# MIA40, Mitochondrial intermembrane space import and assembly protein 40 homolog, Arabidopsis thaliana

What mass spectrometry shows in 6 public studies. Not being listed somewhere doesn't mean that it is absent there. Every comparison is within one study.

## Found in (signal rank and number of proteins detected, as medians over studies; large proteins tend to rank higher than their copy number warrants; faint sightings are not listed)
• mature pollen  no. 2100 of 3700 (1 study)
• seedling  no. 2900 of 5000 (4 studies, 1500 to 3300)

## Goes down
• 24 h white light vs 0 h (etiolated), in whole seedlings of Arabidopsis thaliana Col-0 grown 3 days in the dark: 1.6x (n=3)
• 72 h white light vs 0 h (etiolated), in whole seedlings of Arabidopsis thaliana Col-0 grown 3 days in the dark: 2x (n=3)
• 96 h white light vs 0 h (etiolated), in whole seedlings of Arabidopsis thaliana Col-0 grown 3 days in the dark: 2.3x (n=3)

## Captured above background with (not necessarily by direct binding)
• MTF BirA mitochondrial pull-down vs wild-type control pull-down, in streptavidin pull-downs of mitochondria from Arabidopsis thaliana root cell cultures: 5.1x (n=3)
• mRACE pull-down of MTF-labelled mitochondria vs wild-type negative control, root cultures, in mRACE affinity purifications from Arabidopsis thaliana root cultures: 4.1x (n=3)